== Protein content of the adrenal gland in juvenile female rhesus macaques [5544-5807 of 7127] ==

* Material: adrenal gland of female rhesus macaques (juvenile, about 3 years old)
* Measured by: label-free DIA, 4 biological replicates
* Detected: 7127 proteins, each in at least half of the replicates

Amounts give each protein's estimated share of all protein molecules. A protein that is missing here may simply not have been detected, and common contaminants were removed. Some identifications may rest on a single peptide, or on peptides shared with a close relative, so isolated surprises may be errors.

5544. ITM2B, Integral membrane protein 2 — 4.5 ppm
5545. WASF3, Wiskott-Aldrich syndrome protein family member — 4.5 ppm
5546. ANAPC2, Anaphase-promoting complex subunit 2 — 4.5 ppm
5547. A0A1D5R473 — 4.5 ppm
5548. MBD2, Methyl-CpG binding domain protein 2 — 4.5 ppm
5549. CES1, Carboxylic ester hydrolase — 4.5 ppm
5550. CETP, Cholesteryl ester transfer protein — 4.5 ppm
5551. EGK_01336, Guanylate cyclase — 4.5 ppm
5552. A0A1D5QBC9 — 4.5 ppm
5553. A0A1D5QHN1 — 4.5 ppm
5554. PROS1, Vitamin K-dependent protein S — 4.5 ppm
5555. TM7SF3, Transmembrane 7 superfamily member 3 — 4.5 ppm
5556. NEFH, Uncharacterized protein — 4.5 ppm
5557. AIF1, Allograft inflammatory factor 1 — 4.5 ppm
5558. A0A1D5Q4T2 — 4.5 ppm
5559. METTL16, U6 small nuclear RNA (adenine-(43)-N(6))-methyltransferase — 4.5 ppm
5560. MYBBP1A, MYB binding protein 1a — 4.5 ppm
5561. TIA1, TIA1 cytotoxic granule associated RNA binding protein — 4.5 ppm
5562. LOC722431, Peptidase S1 domain-containing protein — 4.5 ppm
5563. RBM15B, Putative RNA-binding protein 15B — 4.5 ppm
5564. GPKOW, G-patch domain and KOW motifs-containing protein — 4.5 ppm
5565. TRUB1, Pseudouridylate synthase TRUB1 — 4.5 ppm
5566. F7BLN5 — 4.5 ppm
5567. PISD, Phosphatidylserine decarboxylase proenzyme, mitochondrial — 4.5 ppm
5568. CIC, Protein capicua homolog — 4.5 ppm
5569. EGK_12807, Metallothionein — 4.5 ppm
5570. CLCN3, Chloride channel protein — 4.5 ppm
5571. RFC2, Replication factor C subunit 2 — 4.5 ppm
5572. OTUD4, OTU domain-containing protein 4 — 4.5 ppm
5573. A0A1D5QJN5 — 4.5 ppm
5574. VWF, von Willebrand factor — 4.5 ppm
5575. CARNMT1, Carnosine N-methyltransferase — 4.5 ppm
5576. ERO1B, Endoplasmic reticulum oxidoreductase 1 beta — 4.5 ppm
5577. KIDINS220, Kinase D interacting substrate 220 — 4.5 ppm
5578. F6UMF9 — 4.5 ppm
5579. F7CXE8 — 4.5 ppm
5580. TWSG1, Twisted gastrulation BMP signaling modulator 1 — 4.5 ppm
5581. SLC2A4, Solute carrier family 2, facilitated glucose transporter member 4 — 4.5 ppm
5582. DNAJA4, DnaJ heat shock protein family (Hsp40) member A4 — 4.5 ppm
5583. OSTM1, Osteoclastosis associated transmembrane protein 1 — 4.5 ppm
5584. MGAT1, Alpha-1,3-mannosyl-glycoprotein 2-beta-N-acetylglucosaminyltransferase — 4.5 ppm
5585. CALCOCO2, Calcium-binding and coiled-coil domain-containing protein 2 — 4.5 ppm
5586. TRIM27, Zinc finger protein RFP — 4.5 ppm
5587. SLC4A2, Anion exchange protein — 4.5 ppm
5588. DHX57, Putative ATP-dependent RNA helicase DHX57 — 4.5 ppm
5589. PHC3, Polyhomeotic homolog 3 — 4.5 ppm
5590. F7BU12 — 4.5 ppm
5591. NPL, N-acetylneuraminate lyase — 4.5 ppm
5592. C4A, Putative: complement C4-A isoform 1 — 4.5 ppm
5593. F7AP85 — 4.4 ppm
5594. EGK_11560, Protein kinase C delta type — 4.4 ppm
5595. IL1RAP, Interleukin-1 receptor accessory protein — 4.4 ppm
5596. MPP7, MAGUK p55 subfamily member 7 — 4.4 ppm
5597. Mamu-DRB, MHC class II antigen — 4.4 ppm
5598. F7C878 — 4.4 ppm
5599. A0A1D5Q2U4 — 4.4 ppm
5600. THOC5, THO complex subunit 5 — 4.4 ppm
5601. F6WCD0 — 4.4 ppm
5602. CHD6, Chromodomain helicase DNA binding protein 6 — 4.4 ppm
5603. A0A1D5QJ08 — 4.4 ppm
5604. F7ED82 — 4.4 ppm
5605. EHMT1, [histone H3]-lysine(9) N-methyltransferase — 4.4 ppm
5606. DCP1B, 5'-(N(7)-methylguanosine 5'-triphospho)-[mRNA] hydrolase — 4.4 ppm
5607. F7HJH1, Ras-interacting protein 1 — 4.4 ppm
5608. POMT1, Dolichyl-phosphate-mannose--protein mannosyltransferase — 4.4 ppm
5609. SLC11A1, protein-serine/threonine phosphatase — 4.4 ppm
5610. DDX39A, RNA helicase — 4.4 ppm
5611. F6UMS2 — 4.4 ppm
5612. EGK_11977, TNase-like domain-containing protein — 4.4 ppm
5613. FAM210A, Protein FAM210A — 4.4 ppm
5614. TPBG, Trophoblast glycoprotein — 4.4 ppm
5615. PARP16, Poly [ADP-ribose] polymerase — 4.4 ppm
5616. EGK_19689, Placenta-specific protein 9 — 4.4 ppm
5617. VHL, von Hippel-Lindau disease tumor suppressor — 4.4 ppm
5618. NBAS, NBAS subunit of NRZ tethering complex — 4.4 ppm
5619. EGK_08545, TOM1-like protein 1 — 4.4 ppm
5620. CDR2L, Cerebellar degeneration-related protein 2-like — 4.4 ppm
5621. A0A1D5RFZ9 — 4.4 ppm
5622. IPO13, Importin-13 — 4.4 ppm
5623. RHOBTB3, Rho-related BTB domain-containing protein 3 — 4.4 ppm
5624. F7GAS4 — 4.4 ppm
5625. KATNB1, Katanin p80 WD40 repeat-containing subunit B1 — 4.4 ppm
5626. A0A1D5Q086, Cap binding complex dependent translation initiation factor — 4.4 ppm
5627. NRIP2, Nuclear receptor interacting protein 2 — 4.4 ppm
5628. RBPJ, Recombining binding protein suppressor of hairless — 4.4 ppm
5629. F7DZE2 — 4.4 ppm
5630. CA5B, Carbonic anhydrase — 4.4 ppm
5631. RUFY1, RUN and FYVE domain-containing protein 1 — 4.4 ppm
5632. F6ZNA3 — 4.4 ppm
5633. ARFGEF3, ARFGEF family member 3 — 4.4 ppm
5634. CFAP36, Cilia- and flagella-associated protein 36 — 4.4 ppm
5635. EGK_04089, Apoptotic protease-activating factor 1 — 4.4 ppm
5636. F7HPS9 — 4.4 ppm
5637. F7DMD8 — 4.4 ppm
5638. HDAC5, Histone deacetylase — 4.3 ppm
5639. FGGY, FGGY carbohydrate kinase domain-containing protein — 4.3 ppm
5640. SYNJ1, Synaptojanin-1 — 4.3 ppm
5641. AZGP1, Zinc-alpha-2-glycoprotein — 4.3 ppm
5642. F7BPT8 — 4.3 ppm
5643. LPGAT1, Lysophosphatidylglycerol acyltransferase 1 — 4.3 ppm
5644. CHAMP1, Chromosome alignment-maintaining phosphoprotein 1 — 4.3 ppm
5645. CD1D, CD1d molecule — 4.3 ppm
5646. SLC33A1, Acetyl-coenzyme A transporter 1 — 4.3 ppm
5647. NES, Nestin — 4.3 ppm
5648. HYCC1, Hyccin PI4KA lipid kinase complex subunit 1 — 4.3 ppm
5649. MUL1, Mitochondrial ubiquitin ligase activator of NFKB 1 — 4.3 ppm
5650. PPP2R1B, Protein phosphatase 2 scaffold subunit Abeta — 4.3 ppm
5651. ARRDC1, Arrestin domain-containing protein 1 — 4.3 ppm
5652. CAMK1, calcium/calmodulin-dependent protein kinase — 4.3 ppm
5653. GATB, Glutamyl-tRNA(Gln) amidotransferase subunit B, mitochondrial — 4.3 ppm
5654. CCDC126, Coiled-coil domain containing 126 — 4.3 ppm
5655. HMG20A, High mobility group protein 20A — 4.3 ppm
5656. TMEM129, Transmembrane protein 129 isoform a — 4.3 ppm
5657. GPRIN1, G protein regulated inducer of neurite outgrowth 1 — 4.3 ppm
5658. AFAP1L2, Actin filament-associated protein 1-like 2 — 4.3 ppm
5659. NT5DC2, 5'-nucleotidase domain containing 2 — 4.3 ppm
5660. AP5B1, AP-5 complex subunit beta-1 — 4.3 ppm
5661. C1orf212, Small integral membrane protein 12 — 4.3 ppm
5662. WDR41, WD repeat-containing protein 41 — 4.3 ppm
5663. EGK_00764, FYVE-type domain-containing protein — 4.3 ppm
5664. EGK_17365, Carbohydrate sulfotransferase — 4.3 ppm
5665. F7D5P9 — 4.3 ppm
5666. HIRA, Protein HIRA — 4.3 ppm
5667. G7NC63 — 4.3 ppm
5668. GGT7, Glutathione hydrolase — 4.3 ppm
5669. F7BWU9 — 4.3 ppm
5670. ITGB2, Integrin beta — 4.3 ppm
5671. CORO2B, Coronin — 4.3 ppm
5672. RAB11FIP5, Rab11 family-interacting protein 5 — 4.3 ppm
5673. SDAD1, Protein SDA1 — 4.3 ppm
5674. ZNRF2, E3 ubiquitin-protein ligase ZNRF2 — 4.3 ppm
5675. EGK_07988, WD repeat-containing protein 81 — 4.3 ppm
5676. A0A1D5QER6 — 4.3 ppm
5677. STX6, Syntaxin 6 — 4.3 ppm
5678. VSIG4, V-set and immunoglobulin domain containing 4 — 4.3 ppm
5679. PRMT7, Protein arginine N-methyltransferase — 4.3 ppm
5680. FOXO4, Forkhead box O4 — 4.3 ppm
5681. PLXNC1, Plexin C1 — 4.3 ppm
5682. LOC710798, Pyruvate kinase — 4.3 ppm
5683. A0A1D5R329 — 4.3 ppm
5684. P2RX7, P2X purinoceptor — 4.3 ppm
5685. WDR89, WD repeat-containing protein 89 — 4.3 ppm
5686. ATP23, Mitochondrial inner membrane protease ATP23 — 4.3 ppm
5687. A0A1D5RAT4 — 4.2 ppm
5688. A0A1D5QGS3 — 4.2 ppm
5689. ITSN2, Intersectin 2 — 4.2 ppm
5690. ARHGAP31, Rho GTPase activating protein 31 — 4.2 ppm
5691. ZMYND8, Protein kinase C-binding protein 1 isoform b — 4.2 ppm
5692. F7H4V5 — 4.2 ppm
5693. ELMO1, Engulfment and cell motility 1 — 4.2 ppm
5694. ORMDL3, ORMDL sphingolipid biosynthesis regulator 3 — 4.2 ppm
5695. EGK_06107, Integrator complex subunit 5 — 4.2 ppm
5696. ANAPC4, Anaphase-promoting complex subunit 4 — 4.2 ppm
5697. EGK_08538, U3 small nucleolar RNA-associated protein 18 homolog — 4.2 ppm
5698. LOC114670386, Proline dehydrogenase — 4.2 ppm
5699. TSR1, Pre-rRNA-processing protein TSR1 homolog — 4.2 ppm
5700. A0A1D5Q108 — 4.2 ppm
5701. FUT11, GDP-fucose protein O-fucosyltransferase — 4.2 ppm
5702. NOVA1, NOVA alternative splicing regulator 1 — 4.2 ppm
5703. NDE1, NudE neurodevelopment protein 1 — 4.2 ppm
5704. PCM1, Pericentriolar material 1 — 4.2 ppm
5705. EGK_08374, Transcription elongation factor, mitochondrial — 4.2 ppm
5706. VPS37B, VPS37B subunit of ESCRT-I — 4.2 ppm
5707. ARHGEF17, Rho guanine nucleotide exchange factor 17 — 4.2 ppm
5708. PLEKHA6, Pleckstrin homology domain containing A6 — 4.2 ppm
5709. PROC, Vitamin K-dependent protein C — 4.2 ppm
5710. TAPBP, Tapasin — 4.2 ppm
5711. F7H6T0 — 4.2 ppm
5712. SH3D19, SH3 domain-containing protein 19 — 4.2 ppm
5713. ANGEL1, Protein angel homolog 1 — 4.2 ppm
5714. DDX10, ATP-dependent RNA helicase — 4.2 ppm
5715. ZFX, Zinc finger protein X-linked — 4.2 ppm
5716. MAD2L1BP, MAD2L1 binding protein — 4.2 ppm
5717. CBX8, Chromobox 8 — 4.2 ppm
5718. KIN, DNA/RNA-binding protein KIN17 — 4.2 ppm
5719. NFIA, Nuclear factor 1 — 4.2 ppm
5720. SERPINI1, Neuroserpin — 4.2 ppm
5721. F7EBS1 — 4.2 ppm
5722. CCM2, Malcavernin isoform 2 — 4.2 ppm
5723. DYRK1A, Dual specificity tyrosine-phosphorylation-regulated kinase 1A — 4.2 ppm
5724. SCAF8, SR-related CTD associated factor 8 — 4.2 ppm
5725. INPP5A, inositol-polyphosphate 5-phosphatase — 4.2 ppm
5726. WDR20, WD repeat-containing protein 20 isoform 3 — 4.2 ppm
5727. A0A1D5QNS7 — 4.2 ppm
5728. A0A1D5Q7T8 — 4.2 ppm
5729. MON1B, Vacuolar fusion protein MON1 homolog — 4.2 ppm
5730. A0A1D5QQ98 — 4.2 ppm
5731. EGK_10803, Rho GTPase-activating protein 35 — 4.2 ppm
5732. SNX21, Sorting nexin family member 21 — 4.1 ppm
5733. METTL10, Methyltransferase-like protein 10 — 4.1 ppm
5734. TXNL4A, Thioredoxin-like protein — 4.1 ppm
5735. I0FM06 — 4.1 ppm
5736. SRPK2, non-specific serine/threonine protein kinase — 4.1 ppm
5737. MTMR9, Myotubularin-related protein 9 — 4.1 ppm
5738. EGK_16756, 3'-5' RNA helicase YTHDC2 — 4.1 ppm
5739. WNK1, non-specific serine/threonine protein kinase — 4.1 ppm
5740. LYSMD1, LysM and putative peptidoglycan-binding domain-containing protein 1 — 4.1 ppm
5741. FBXL15, F-box/LRR-repeat protein 15 — 4.1 ppm
5742. F6QIJ1 — 4.1 ppm
5743. F7DIK0 — 4.1 ppm
5744. KDM2A, [histone H3]-dimethyl-L-lysine(36) demethylase — 4.1 ppm
5745. PHACTR2, Phosphatase and actin regulator — 4.1 ppm
5746. AGAP3, ArfGAP with GTPase domain, ankyrin repeat and PH domain 3 — 4.1 ppm
5747. EGK_07324, Lipocalin/cytosolic fatty-acid binding domain-containing protein — 4.1 ppm
5748. TFIP11, Tuftelin-interacting protein 11 — 4.1 ppm
5749. MED18, Mediator of RNA polymerase II transcription subunit 18 — 4.1 ppm
5750. SLC43A3, Solute carrier family 43 member 3 — 4.1 ppm
5751. DMXL2, Dmx like 2 — 4.1 ppm
5752. A0A1D5R7S0 — 4.1 ppm
5753. A0A1D5QE00 — 4.1 ppm
5754. KBTBD7, Kelch repeat and BTB domain-containing protein 7 — 4.1 ppm
5755. A0A1D5R0J5 — 4.1 ppm
5756. F6ZD25 — 4.1 ppm
5757. PHAX, Phosphorylated adapter RNA export protein — 4.1 ppm
5758. EGK_03272, Tapasin-related protein — 4.1 ppm
5759. DNMBP, Dynamin-binding protein — 4.1 ppm
5760. Mamu-A1, MHC class I protein — 4.1 ppm
5761. H9EV60 — 4.1 ppm
5762. F7ESS2 — 4.1 ppm
5763. A0A1D5QZA0 — 4.1 ppm
5764. EGK_16061, Bardet-Biedl syndrome 7 protein homolog — 4.1 ppm
5765. CCDC186, CTCL tumor antigen L14-2 — 4.1 ppm
5766. AP4S1, AP complex subunit sigma — 4.1 ppm
5767. A0A1D5QNH0 — 4.1 ppm
5768. TXNDC5, Biogenesis of lysosome-related organelles complex 1 subunit 5 — 4.1 ppm
5769. LRRC8A, Volume-regulated anion channel subunit LRRC8A — 4.1 ppm
5770. JPT1, Jupiter microtubule associated homolog 1 — 4.1 ppm
5771. ARVCF, ARVCF delta catenin family member — 4.1 ppm
5772. CBL, E3 ubiquitin-protein ligase CBL — 4.1 ppm
5773. MSL1, Male-specific lethal 1 homolog — 4.1 ppm
5774. CFAP97, Cilia- and flagella-associated protein 97 — 4.1 ppm
5775. MICU2, Mitochondrial calcium uptake 2 — 4.1 ppm
5776. L3MBTL3, L3MBTL histone methyl-lysine binding protein 3 — 4.1 ppm
5777. ELP4, Elongator complex protein 4 — 4.1 ppm
5778. F1D884, Anti-quaternary epitope monoclonal antibody heavy chain — 4.1 ppm
5779. EGK_10754, DNA-directed RNA polymerase I subunit RPA34 — 4.1 ppm
5780. BIRC2, Baculoviral IAP repeat containing 2 — 4.1 ppm
5781. F6T840 — 4.1 ppm
5782. MRPS30, Mitochondrial ribosomal protein S30 — 4.1 ppm
5783. EGK_06456, Phosphatidylinositol 4-phosphate 3-kinase C2 domain-containing subunit alpha — 4 ppm
5784. A0A1D5QF62 — 4 ppm
5785. EGK_10425, Nucleoside diphosphate-linked moiety X motif 19, mitochondrial — 4 ppm
5786. MED14, Mediator of RNA polymerase II transcription subunit 14 — 4 ppm
5787. LOC714190, Ig-like domain-containing protein — 4 ppm
5788. ZC3H18, Zinc finger CCCH-type containing 18 — 4 ppm
5789. UBE2O, (E3-independent) E2 ubiquitin-conjugating enzyme — 4 ppm
5790. ARFRP1, ADP-ribosylation factor-related protein 1 — 4 ppm
5791. POLRMT, DNA-directed RNA polymerase — 4 ppm
5792. A0A1D5QRD4 — 4 ppm
5793. GIPC3, GIPC PDZ domain containing family member 3 — 4 ppm
5794. A0A1D5REW4 — 4 ppm
5795. NF1, Neurofibromin — 4 ppm
5796. F6S127 — 4 ppm
5797. AKAP8, A-kinase anchoring protein 8 — 4 ppm
5798. COPZ2, Coatomer subunit zeta — 4 ppm
5799. DNAJB6, DnaJ heat shock protein family (Hsp40) member B6 — 4 ppm
5800. DPH1, 2-(3-amino-3-carboxypropyl)histidine synthase subunit 1 — 4 ppm
5801. HERPUD1, Homocysteine inducible ER protein with ubiquitin like domain 1 — 4 ppm
5802. A0A1D5QXI6 — 4 ppm
5803. ZC3H7A, Zinc finger CCCH-type containing 7A — 4 ppm
5804. DOCK6, Dedicator of cytokinesis 6 — 4 ppm
5805. SRGAP2, SLIT-ROBO Rho GTPase-activating protein 2 — 4 ppm
5806. F7HA84 — 4 ppm
5807. A0A1D5QIT0 — 4 ppm